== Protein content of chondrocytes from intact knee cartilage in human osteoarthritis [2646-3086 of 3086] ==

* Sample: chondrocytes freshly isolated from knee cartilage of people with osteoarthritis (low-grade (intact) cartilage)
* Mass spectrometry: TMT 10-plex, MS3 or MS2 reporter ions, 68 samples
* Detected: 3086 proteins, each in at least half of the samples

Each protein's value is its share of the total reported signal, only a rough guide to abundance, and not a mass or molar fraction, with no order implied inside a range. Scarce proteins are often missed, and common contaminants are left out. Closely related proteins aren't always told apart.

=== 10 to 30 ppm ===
Gene,Name
ADAMTSL4,ADAMTS-like protein 4
ADI1,Acireductone dioxygenase
ADPGK,ADP-dependent glucokinase
ADPRH,ADP-ribosylhydrolase ARH1
AGO3,Protein argonaute-3
ALKBH5,RNA demethylase ALKBH5
ANK2,Ankyrin-2
AOC3,Amine oxidase [copper-containing] 3
AP1S1,AP-1 complex subunit sigma-1A
APIP,Methylthioribulose-1-phosphate dehydratase
ARMC1,Armadillo repeat-containing protein 1
ASPSCR1,Tether containing UBX domain for GLUT4
BAG1,BAG family molecular chaperone regulator 1
BAIAP2L1,BAR/IMD domain-containing adapter protein 2-like 1
BPHL,Serine hydrolase BPHL
C1QC,Complement C1q subcomponent subunit C
C8orf82,UPF0598 protein C8orf82
CCDC9,Coiled-coil domain-containing protein 9
CDC37L1,Hsp90 co-chaperone Cdc37-like 1
CHCHD6,MICOS complex subunit MIC25
CNOT2,CCR4-NOT transcription complex subunit 2
COL5A1,Collagen alpha-1(V) chain
COMMD1,COMM domain-containing protein 1
COPS7B,COP9 signalosome complex subunit 7b
CRELD1,Protein disulfide isomerase CRELD1
CRYZL1,Quinone oxidoreductase-like protein 1
CSGALNACT2,Chondroitin sulfate N-acetylgalactosaminyltransferase 2
CSTF2T,Cleavage stimulation factor subunit 2 tau variant
CTSG,Cathepsin G
CUL4B,Cullin-4B
CWC27,Spliceosome-associated protein CWC27 homolog
DGKA,Diacylglycerol kinase alpha
DHRS1,Dehydrogenase/reductase SDR family member 1
DHRS7,Dehydrogenase/reductase SDR family member 7
DHX36,ATP-dependent DNA/RNA helicase DHX36
DNTTIP1,Deoxynucleotidyltransferase terminal-interacting protein 1
DPP9,Dipeptidyl peptidase 9
DUSP23,Dual specificity protein phosphatase 23
EMC10,ER membrane protein complex subunit 10
ENAH,Protein enabled homolog
EPB42,Protein 4.2
ERRFI1,ERBB receptor feedback inhibitor 1
FAHD1,"Oxaloacetate tautomerase FAHD1, mitochondrial"
FCHSD1,F-BAR and double SH3 domains protein 1
FCSK,L-fucose kinase
FGD5,"FYVE, RhoGEF and PH domain-containing protein 5"
FNDC3A,Fibronectin type-III domain-containing protein 3A
FNTB,Protein farnesyltransferase subunit beta
FOXO1,Forkhead box protein O1
GEM,GTP-binding protein GEM
GFM1,"Elongation factor G, mitochondrial"
GOLM2,Protein GOLM2
GRIPAP1,GRIP1-associated protein 1
HABP4,Intracellular hyaluronan-binding protein 4
HDAC6,Protein deacetylase HDAC6
HTRA2,"Serine protease HTRA2, mitochondrial"
HYPK,Huntingtin-interacting protein K
IDE,Insulin-degrading enzyme
IMPDH1,Inosine-5'-monophosphate dehydrogenase 1
ISCU,Iron-sulfur cluster assembly enzyme ISCU
ITGA10,Integrin alpha-10
IVNS1ABP,Influenza virus NS1A-binding protein
KGD4,Alpha-ketoglutarate dehydrogenase component 4
LAMC2,Laminin subunit gamma-2
LARP4,La-related protein 4
LARP7,La-related protein 7
LCMT1,Leucine carboxyl methyltransferase 1
LDLRAP1,Low density lipoprotein receptor adapter protein 1
LEMD3,Inner nuclear membrane protein Man1
LGMN,Legumain
LRRC40,Leucine-rich repeat-containing protein 40
LSM1,U6 snRNA-associated Sm-like protein LSm1
M6PR,Cation-dependent mannose-6-phosphate receptor
MAN1B1,"Endoplasmic reticulum mannosyl-oligosaccharide 1,2-alpha-mannosidase"
MATN2,Matrilin-2
METAP1,Methionine aminopeptidase 1
METRNL,Meteorin-like protein
MIOS,GATOR2 complex protein MIOS
MOB1B,MOB kinase activator 1B
MPG,DNA-3-methyladenine glycosylase
MRPL12,Large ribosomal subunit protein bL12m
MSH2,DNA mismatch repair protein Msh2
MTR,Methionine synthase
NAT10,RNA cytidine acetyltransferase
NCBP2,Nuclear cap-binding protein subunit 2
NDUFA11,NADH dehydrogenase [ubiquinone] 1 alpha subcomplex subunit 11
NDUFA6,NADH dehydrogenase [ubiquinone] 1 alpha subcomplex subunit 6
NEFM,Neurofilament medium polypeptide
NF2,Merlin
NFXL1,NF-X1-type zinc finger protein NFXL1
NLN,"Neurolysin, mitochondrial"
NT5C2,Cytosolic purine 5'-nucleotidase
NUDT16,U8 snoRNA-decapping enzyme
NUMBL,Numb-like protein
NUP37,Nucleoporin Nup37
OGFR,Opioid growth factor receptor
OS9,Protein OS-9
OSBPL9,Oxysterol-binding protein-related protein 9
PCTP,Phosphatidylcholine transfer protein
PLEKHA1,Pleckstrin homology domain-containing family A member 1
PON2,Serum paraoxonase/arylesterase 2
PPP2R5D,Serine/threonine-protein phosphatase 2A 56 kDa regulatory subunit delta isoform
PRKAB2,5'-AMP-activated protein kinase subunit beta-2
PRRC2C,Protein PRRC2C
PSMB10,Proteasome subunit beta type-10
PWP1,Periodic tryptophan protein 1 homolog
RAB34,Ras-related protein Rab-34
RABGGTB,Geranylgeranyl transferase type-2 subunit beta
RCSD1,CapZ-interacting protein
RGS10,Regulator of G-protein signaling 10
S100A9,Protein S100-A9
SCO1,"Protein SCO1 homolog, mitochondrial"
SEC24B,Protein transport protein Sec24B
SHOC2,Leucine-rich repeat protein SHOC-2
SHPK,Sedoheptulokinase
SLC4A1,Band 3 anion transport protein
SRXN1,Sulfiredoxin-1
STARD13,StAR-related lipid transfer protein 13
STON1,Stonin-1
SYPL1,Synaptophysin-like protein 1
SZRD1,SUZ RNA-binding domain-containing
TARS3,"Threonine--tRNA ligase 2, cytoplasmic"
TBC1D17,TBC1 domain family member 17
TBC1D5,TBC1 domain family member 5
TBL1X,F-box-like/WD repeat-containing protein TBL1X
THBS3,Thrombospondin-3
TIAL1,Nucleolysin TIAR
TMX3,Protein disulfide-isomerase TMX3
TOMM22,Mitochondrial import receptor subunit TOM22 homolog
TPM1,Tropomyosin alpha-1 chain
TPMT,Thiopurine S-methyltransferase
TPRKB,EKC/KEOPS complex subunit TPRKB
TPST1,Protein-tyrosine sulfotransferase 1
TRIM56,E3 ubiquitin-protein ligase TRIM56
TRMT10C,tRNA methyltransferase 10 homolog C
TSR2,Pre-rRNA-processing protein TSR2 homolog
TTC4,Tetratricopeptide repeat protein 4
UBE2R2,Ubiquitin-conjugating enzyme E2 R2
UBQLN1,Ubiquilin-1
USP6NL,USP6 N-terminal-like protein
UXS1,UDP-glucuronic acid decarboxylase 1
VMAC,Vimentin-type intermediate filament-associated coiled-coil protein
VPS53,Vacuolar protein sorting-associated protein 53 homolog
ZFP36,mRNA decay activator protein ZFP36

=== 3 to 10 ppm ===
Gene name,Protein
ABHD12,Lysophosphatidylserine lipase ABHD12
ACBD6,Acyl-CoA-binding domain-containing protein 6
ACSL1,Long-chain-fatty-acid--CoA ligase 1
ACTA1,"Actin, alpha skeletal muscle"
AGFG2,Arf-GAP domain and FG repeat-containing protein 2
AGR2,Anterior gradient protein 2 homolog
AKAP8L,A-kinase anchor protein 8-like
AKT3,RAC-gamma serine/threonine-protein kinase
ALDH1A1,Aldehyde dehydrogenase 1A1
AMOTL1,Angiomotin-like protein 1
ANKHD1,Ankyrin repeat and KH domain-containing protein 1
AP2S1,AP-2 complex subunit sigma
AQR,RNA helicase aquarius
ARB2A,Cotranscriptional regulator ARB2A
ARHGEF11,Rho guanine nucleotide exchange factor 11
ARHGEF12,Rho guanine nucleotide exchange factor 12
ARMCX3,Armadillo repeat-containing X-linked protein 3
ASH2L,Set1/Ash2 histone methyltransferase complex subunit ASH2
ATXN3,Ataxin-3
BABAM2,BRISC and BRCA1-A complex member 2
BACC1,BPTF-associated chromatin complex component 1
BCL7C,B-cell CLL/lymphoma 7 protein family member C
BLTP3B,Bridge-like lipid transfer protein family member 3B
BRCC3,Lys-63-specific deubiquitinase BRCC36
BSDC1,BSD domain-containing protein 1
C19orf25,UPF0449 protein C19orf25
C5orf24,UPF0461 protein C5orf24
CAMK2G,Calcium/calmodulin-dependent protein kinase type II subunit gamma
CAP2,Adenylyl cyclase-associated protein 2
CASKIN2,Caskin-2
CBR4,3-oxoacyl-[acyl-carrier-protein] reductase
CCDC97,Coiled-coil domain-containing protein 97
CDC42BPA,Serine/threonine-protein kinase MRCK alpha
CEP41,Centrosomal protein of 41 kDa
CFB,Complement factor B
CGGBP1,CGG triplet repeat-binding protein 1
CGREF1,Cell growth regulator with EF hand domain protein 1
CHPF2,Chondroitin sulfate glucuronyltransferase
CLIP2,CAP-Gly domain-containing linker protein 2
CLPB,Mitochondrial disaggregase
CNOT3,CCR4-NOT transcription complex subunit 3
COL16A1,Collagen alpha-1(XVI) chain
COMMD9,COMM domain-containing protein 9
CPNE2,Copine-2
CPSF2,Cleavage and polyadenylation specificity factor subunit 2
CREB5,Cyclic AMP-responsive element-binding protein 5
CSNK1D,Casein kinase I isoform delta
CTTNBP2NL,CTTNBP2 N-terminal-like protein
CXCL8,Interleukin-8
CYB5A,Cytochrome b5
CYP27A1,"Sterol 26-hydroxylase, mitochondrial"
DAG1,Dystroglycan 1
DECR2,"Peroxisomal 2,4-dienoyl-CoA reductase [(3E)-enoyl-CoA-producing]"
DHRS11,Dehydrogenase/reductase SDR family member 11
DIAPH2,Protein diaphanous homolog 2
DLGAP4,Disks large-associated protein 4
DNAJB2,DnaJ homolog subfamily B member 2
DOCK5,Dedicator of cytokinesis protein 5
DRAP1,Dr1-associated corepressor
DST,Dystonin
DTX3L,E3 ubiquitin-protein ligase DTX3L
ECHDC3,"Enoyl-CoA hydratase domain-containing protein 3, mitochondrial"
EDC3,Enhancer of mRNA-decapping protein 3
EDC4,Enhancer of mRNA-decapping protein 4
EGFR,Epidermal growth factor receptor
EIF4E2,Eukaryotic translation initiation factor 4E type 2
EIPR1,EARP and GARP complex-interacting protein 1
ELP1,Elongator complex protein 1
EMC7,Endoplasmic reticulum membrane protein complex subunit 7
EML4,Echinoderm microtubule-associated protein-like 4
EPB41,Protein 4.1
EPM2A,Laforin
EXOC4,Exocyst complex component 4
EXOSC10,Exosome complex component 10
EXOSC6,Exosome complex component MTR3
EXOSC9,Exosome complex component RRP45
FBXO22,F-box only protein 22
FCGRT,IgG receptor FcRn large subunit p51
FCHSD2,F-BAR and double SH3 domains protein 2
FDXR,"NADPH:adrenodoxin oxidoreductase, mitochondrial"
FOSL1,Fos-related antigen 1
FOXC2,Forkhead box protein C2
GALNT7,N-acetylgalactosaminyltransferase 7
GAS7,Growth arrest-specific protein 7
GCC1,GRIP and coiled-coil domain-containing protein 1
GCH1,GTP cyclohydrolase 1
GCSH,"Glycine cleavage system H protein, mitochondrial"
GHDC,GH3 domain-containing protein
GNAI3,Guanine nucleotide-binding protein G(i) subunit alpha-3
GORAB,RAB6-interacting golgin
GORASP1,Golgi reassembly-stacking protein 1
GPD1,"Glycerol-3-phosphate dehydrogenase [NAD(+)], cytoplasmic"
GSDME,Gasdermin-E
GSPT2,Eukaryotic peptide chain release factor GTP-binding subunit ERF3B
GTF2E2,Transcription initiation factor IIE subunit beta
HACL1,2-hydroxyacyl-CoA lyase 1
HIKESHI,Protein Hikeshi
HMBS,Porphobilinogen deaminase
HOMER3,Homer protein homolog 3
HS1BP3,HCLS1-binding protein 3
HSD17B8,(3R)-3-hydroxyacyl-CoA dehydrogenase
HSPA14,Heat shock 70 kDa protein 14
IFI35,Interferon-induced 35 kDa protein
IFIT3,Interferon-induced protein with tetratricopeptide repeats 3
IFT140,Intraflagellar transport protein 140 homolog
IL17D,Interleukin-17D
ING1,Inhibitor of growth protein 1
IRAK4,Interleukin-1 receptor-associated kinase 4
IRF3,Interferon regulatory factor 3
ITPA,Inosine triphosphate pyrophosphatase
JUN,Transcription factor Jun
JUND,Transcription factor JunD
KPNA3,Importin subunit alpha-4
LBH,Protein LBH
LENG1,Leukocyte receptor cluster member 1
LIMD1,LIM domain-containing protein 1
LMAN2L,VIP36-like protein
LOX,Protein-lysine 6-oxidase
LSS,Lanosterol synthase
LXN,Latexin
LYAR,Cell growth-regulating nucleolar protein
MAN1A2,"Mannosyl-oligosaccharide 1,2-alpha-mannosidase IB"
MAP3K20,Mitogen-activated protein kinase kinase kinase 20
MAPK14,Mitogen-activated protein kinase 14
MAPK7,Mitogen-activated protein kinase 7
MAPK9,Mitogen-activated protein kinase 9
MCCC2,"Methylcrotonoyl-CoA carboxylase beta chain, mitochondrial"
MEAK7,MTOR-associated protein MEAK7
METTL16,RNA N(6)-adenosine-methyltransferase METTL16
MINPP1,Multiple inositol polyphosphate phosphatase 1
MMP19,Matrix metalloproteinase-19
MOCS2,Molybdopterin synthase sulfur carrier subunit
MON2,Protein MON2 homolog
MOV10,Helicase MOV-10
MTHFS,5-formyltetrahydrofolate cyclo-ligase
MTMR9,Myotubularin-related protein 9
MYH14,Myosin-14
NAGLU,Alpha-N-acetylglucosaminidase
NDUFB7,NADH dehydrogenase [ubiquinone] 1 beta subcomplex subunit 7
NDUFS5,NADH dehydrogenase [ubiquinone] iron-sulfur protein 5
NECAP1,Adaptin ear-binding coat-associated protein 1
NELFA,Negative elongation factor A
NELFE,Negative elongation factor E
NFU1,"NFU1 iron-sulfur cluster scaffold homolog, mitochondrial"
NFYA,Nuclear transcription factor Y subunit alpha
NME7,Nucleoside diphosphate kinase homolog 7
NMI,N-myc-interactor
NOP16,Nucleolar protein 16
NOSIP,Nitric oxide synthase-interacting protein
NTAN1,Protein N-terminal asparagine amidohydrolase
NUBP2,Cytosolic Fe-S cluster assembly factor NUBP2
NUDT9,"ADP-ribose pyrophosphatase, mitochondrial"
NUP85,Nuclear pore complex protein Nup85
PACS1,Phosphofurin acidic cluster sorting protein 1
PARP9,Protein mono-ADP-ribosyltransferase PARP9
PAXX,Protein PAXX
PCIF1,mRNA (2'-O-methyladenosine-N(6)-)-methyltransferase
PCNP,PEST proteolytic signal-containing nuclear protein
PDE1B,"Dual specificity calcium/calmodulin-dependent 3',5'-cyclic nucleotide phosphodiesterase 1B"
PDP1,"[Pyruvate dehydrogenase [acetyl-transferring]]-phosphatase 1, mitochondrial"
PDPK1,3-phosphoinositide-dependent protein kinase 1
PDS5A,Sister chromatid cohesion protein PDS5 homolog A
PFDN4,Prefoldin subunit 4
PGGT1B,Geranylgeranyl transferase type-1 subunit beta
PIGS,GPI-anchor transamidase component PIGS
PIK3C3,Phosphatidylinositol 3-kinase catalytic subunit type 3
PIP4K2B,Phosphatidylinositol 5-phosphate 4-kinase type-2 beta
PKLR,Pyruvate kinase PKLR
PLBD2,Putative phospholipase B-like 2
PLCG1,"1-phosphatidylinositol 4,5-bisphosphate phosphodiesterase gamma-1"
PPIE,Peptidyl-prolyl cis-trans isomerase E
PPP1CA,Serine/threonine-protein phosphatase PP1-alpha catalytic subunit
PPP1R11,E3 ubiquitin-protein ligase PPP1R11
PPP1R14C,Protein phosphatase 1 regulatory subunit 14C
PPP1R3D,Protein phosphatase 1 regulatory subunit 3D
PPP1R3G,Protein phosphatase 1 regulatory subunit 3G
PPP4C,Serine/threonine-protein phosphatase 4 catalytic subunit
PPP4R2,Serine/threonine-protein phosphatase 4 regulatory subunit 2
PRAF2,PRA1 family protein 2
PRPS2,Ribose-phosphate pyrophosphokinase 2
PRTFDC1,Phosphoribosyltransferase domain-containing protein 1
PRUNE2,Protein prune homolog 2
PSMG1,Proteasome assembly chaperone 1
PSPH,Phosphoserine phosphatase
PXDC1,PX domain-containing protein 1
QRICH1,Transcriptional regulator QRICH1
QSOX2,Sulfhydryl oxidase 2
RAB6C,Ras-related protein Rab-6C
RABGAP1,Rab GTPase-activating protein 1
RARRES2,Retinoic acid receptor responder protein 2
RBM15,RNA-binding protein 15
RBMS2,"RNA-binding motif, single-stranded-interacting protein 2"
RBP1,Retinol-binding protein 1
RBSN,Rabenosyn-5
RCAN1,Calcipressin-1
REL,Proto-oncogene c-Rel
REPS1,RalBP1-associated Eps domain-containing protein 1
RGCC,Regulator of cell cycle RGCC
RIGI,Antiviral innate immune response receptor RIG-I
RIPK1,Receptor-interacting serine/threonine-protein kinase 1
RNASEL,2-5A-dependent ribonuclease
RNF14,E3 ubiquitin-protein ligase RNF14
RNMT,mRNA cap guanine-N(7) methyltransferase
RPAP3,RNA polymerase II-associated protein 3
RPGRIP1,X-linked retinitis pigmentosa GTPase regulator-interacting protein 1
RPL3L,Ribosomal protein uL3-like
RPRD2,Regulation of nuclear pre-mRNA domain-containing protein 2
RRM2B,Ribonucleoside-diphosphate reductase subunit M2 B
SAFB2,Scaffold attachment factor B2
SASH1,SAM and SH3 domain-containing protein 1
SCCPDH,Saccharopine dehydrogenase-like oxidoreductase
SCLY,Selenocysteine lyase
SERPINF1,Pigment epithelium-derived factor
SETMAR,Histone-lysine N-methyltransferase SETMAR
SHC1,SHC-transforming protein 1
SIRT5,"NAD-dependent protein deacylase sirtuin-5, mitochondrial"
SLC25A20,Mitochondrial carnitine/acylcarnitine carrier protein
SLC25A22,Mitochondrial glutamate carrier 1
SMAD2,Mothers against decapentaplegic homolog 2
SMAP2,Stromal membrane-associated protein 2
SMC1A,Structural maintenance of chromosomes protein 1A
SMU1,WD40 repeat-containing protein SMU1
SMYD5,Protein-lysine N-trimethyltransferase SMYD5
SOST,Sclerostin
SOWAHC,Ankyrin repeat domain-containing protein SOWAHC
SP1,Transcription factor Sp1
SPAG7,Sperm-associated antigen 7
STARD10,START domain-containing protein 10
STK4,Serine/threonine-protein kinase 4
STRN4,Striatin-4
STX5,Syntaxin-5
SUPT16H,FACT complex subunit SPT16
SUPT6H,Transcription elongation factor SPT6
SYMPK,Symplekin
SYNE3,Nesprin-3
TACC2,Transforming acidic coiled-coil-containing protein 2
TBC1D10A,TBC1 domain family member 10A
TBC1D23,TBC1 domain family member 23
TBC1D24,TBC1 domain family member 24
TBC1D4,TBC1 domain family member 4
TBCE,Tubulin-specific chaperone E
TBK1,Serine/threonine-protein kinase TBK1
TBL3,Transducin beta-like protein 3
TCEAL5,Transcription elongation factor A protein-like 5
TCP11L1,T-complex protein 11-like protein 1
TECR,Very-long-chain enoyl-CoA reductase
TERF2,Telomeric repeat-binding factor 2
THOC6,THO complex subunit 6
TIA1,Cytotoxic granule associated RNA binding protein TIA1
TMED1,Transmembrane emp24 domain-containing protein 1
TMED3,Transmembrane emp24 domain-containing protein 3
TMED8,Protein TMED8
TNIP1,TNFAIP3-interacting protein 1
TRAPPC4,Trafficking protein particle complex subunit 4
TRIM32,E3 ubiquitin-protein ligase TRIM32
TRIP10,Cdc42-interacting protein 4
TRIR,Telomerase RNA component interacting RNase
TRMT6,tRNA (adenine(58)-N(1))-methyltransferase non-catalytic subunit TRM6
TUBA8,Tubulin alpha-8 chain
TUBGCP3,Gamma-tubulin complex component 3
UBA7,Ubiquitin-like modifier-activating enzyme 7
UBAP1,Ubiquitin-associated protein 1
UBE2F,NEDD8-conjugating enzyme UBE2F
UBE2H,Ubiquitin-conjugating enzyme E2 H
UBE2V1,Ubiquitin-conjugating enzyme E2 variant 1
USF2,Upstream stimulatory factor 2
USP10,Ubiquitin carboxyl-terminal hydrolase 10
UTP14A,U3 small nucleolar RNA-associated protein 14 homolog A
VAC14,Protein VAC14 homolog
VIPAS39,Spermatogenesis-defective protein 39 homolog
VIT,Vitrin
VTI1B,Vesicle transport through interaction with t-SNAREs homolog 1B
WASHC3,WASH complex subunit 3
WASHC4,WASH complex subunit 4
WTAP,Pre-mRNA-splicing regulator WTAP
XYLB,Xylulose kinase
YTHDC2,3'-5' RNA helicase YTHDC2
YTHDF2,YTH domain-containing family protein 2
ZC3H7A,Zinc finger CCCH domain-containing protein 7A
ZCCHC8,Zinc finger CCHC domain-containing protein 8
ZFP91,E3 ubiquitin-protein ligase ZFP91
ZHX2,Zinc fingers and homeoboxes protein 2
ZHX3,Zinc fingers and homeoboxes protein 3
ZNF185,Zinc finger protein 185
ZNF385A,Zinc finger protein 385A
ZW10,Centromere/kinetochore protein zw10 homolog

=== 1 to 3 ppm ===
Gene,Protein
BORCS6,BLOC-1-related complex subunit 6
CEP250,Centrosome-associated protein CEP250
CHPF,Chondroitin sulfate synthase 2
CRAMP1,Protein cramped-like
DMAP1,DNA methyltransferase 1-associated protein 1
DOHH,Deoxyhypusine hydroxylase
KLF16,Krueppel-like factor 16
MECR,"Enoyl-[acyl-carrier-protein] reductase, mitochondrial"
MOCS3,Adenylyltransferase and sulfurtransferase MOCS3
MPRIP,Myosin phosphatase Rho-interacting protein
VASN,Vasorin